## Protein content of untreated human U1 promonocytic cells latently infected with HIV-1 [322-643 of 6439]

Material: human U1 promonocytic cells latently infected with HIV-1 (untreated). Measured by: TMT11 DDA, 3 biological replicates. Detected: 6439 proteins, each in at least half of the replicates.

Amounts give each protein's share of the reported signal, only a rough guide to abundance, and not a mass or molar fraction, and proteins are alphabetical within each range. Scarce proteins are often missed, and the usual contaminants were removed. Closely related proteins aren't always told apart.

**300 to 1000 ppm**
• ABCF1
• ACAA2
• ACIN1
• ACO1
• ACO2
• ACTR2
• ADAR
• ADH5
• ADSS2
• AGPS
• AHSA1
• AIMP1
• AK2
• ALDH18A1
• ANP32B
• ANXA1
• ANXA5
• APEH
• APEX1
• ARCN1
• ARHGEF1
• ARHGEF2
• ARPC3
• ARPC4
• ASS1
• ATP1A1
• ATP2A2
• ATP5F1C
• ATP5IF1
• ATP5PD
• ATP5PO
• ATP6V1A
• ATXN2L
• BAZ1B
• BCAP31
• BCLAF1
• BTF3
• BZW1
• BZW2
• CAB39
• CAPG
• CAPRIN1
• CAPZB
• CCDC124
• CES1
• CHCHD3
• CHD4
• CLTA
• CLUH
• CNDP2
• COLGALT1
• COPB1
• COPG1
• CORO1C
• COTL1
• COX4I1
• CSK
• CTSG
• CUL1
• CYCS
• DBI
• DBNL
• DCTN1
• DDX17
• DDX18
• DDX39A
• DIAPH1
• DIS3
• DKC1
• DLD
• DNAJA1
• DNAJC7
• DNAJC8
• DNM2
• DOCK2
• DPYSL2
• DUT
• ECH1
• ECHS1
• EEA1
• EIF2A
• EIF3D
• EIF3E
• EIF3H
• EIF3I
• EIF3L
• EIF4G2
• ELAVL1
• ERH
• ERP29
• ESD
• ESYT1
• ESYT2
• ETFA
• FAH
• FARSB
• FBL
• FDPS
• FERMT3
• FH
• FKBP3
• FKBP5
• FLII
• G6PD
• GBE1
• GEMIN5
• GGCT
• GLOD4
• GLUD1
• GRB2
• GRPEL1
• GSR
• GTF2I
• H4C1
• HADH
• HADHB
• HAT1
• HCFC1
• HCLS1
• HDLBP
• HEXB
• HK2
• HMGN2
• HNRNPA0
• HNRNPAB
• HNRNPR
• HNRNPUL1
• HNRNPUL2
• HSD17B4
• HSPA1B
• IDH2
• IDH3A
• IGF2BP3
• IGF2R
• ILF2
• ITGB2
• KHDRBS1
• KPNA2
• KTN1
• LAP3
• LASP1
• LBR
• LETM1
• LIG1
• LRRFIP1
• LTA4H
• LYAR
• MAGOH
• MAN2B1
• MANF
• MARS1
• MAT2A
• MNDA
• MSH2
• MSH6
• MTHFD1L
• MTREX
• MYBBP1A
• MYL6
• NARS1
• NAT10
• NCAPD2
• NOP56
• NPEPPS
• NSF
• NSFL1C
• NSUN2
• NUCB2
• NUP205
• NUP210
• NUP93
• NUP98
• PABPC4
• PCBP1
• PCMT1
• PCNP
• PDAP1
• PDCD11
• PDCD5
• PDHA1
• PDK1
• PDS5A
• PEBP1
• PFAS
• PFKL
• PFKP
• PGM1
• PGM2
• PHB1
• PLIN3
• PNN
• POLD1
• POLR2B
• PPA1
• PPM1G
• PPP5C
• PREP
• PRPF19
• PRPF40A
• PRPF6
• PRRC2C
• PSMA1
• PSMA2
• PSMA4
• PSMA7
• PSMB2
• PSMC1
• PSMC2
• PSMC3
• PSMC4
• PSMC6
• PSMD11
• PSMD12
• PSMD13
• PSMD6
• PSME1
• PTGES3
• PTPN6
• PUF60
• QARS1
• RAB10
• RAB11B
• RAD50
• RALY
• RANBP2
• RANGAP1
• RARS1
• RB1
• RBM14
• RBM25
• RBMX
• RECQL
• RPA2
• RPL12
• RPL14
• RPL17
• RPL18A
• RPL19
• RPL23
• RPL24
• RPL28
• RPL29
• RPL30
• RPL31
• RPL32
• RPL35
• RPL35A
• RPL37
• RPL37A
• RPLP0
• RPS13
• RPS15A
• RPS23
• RPS25
• RPSA
• RRBP1
• RSL1D1
• RTCB
• RTRAF
• RUVBL1
• S100A4
• S100P
• SACM1L
• SAE1
• SARNP
• SARS1
• SART3
• SDHA
• SEPTIN7
• SF3A1
• SF3B2
• SH3BGRL
• SHMT2
• SLC25A5
• SLC25A6
• SLC3A2
• SMARCA5
• SMCHD1
• SNRNP70
• SORD
• SPART
• SRP68
• SRP72
• SRRM2
• SRSF1
• SRSF6
• SSRP1
• ST13
• STAT1
• STOML2
• SUB1
• SUCLA2
• SUPT5H
• TBRG4
• TCERG1
• TCOF1
• THOP1
• TIMM44
• TOP1
• TRA2B
• TRAP1
• TSN
• TUBB
• TXN
• U2AF2
• UBA2
• UBAP2L
• UBR4
• UGGT1
• UGP2
• USP14
• USP7
• USP9X
• VAPA
• VDAC1
• VDAC2
• WARS1
• WDR43
• XPO5
• XRN2
• YBX1
• ZC3H15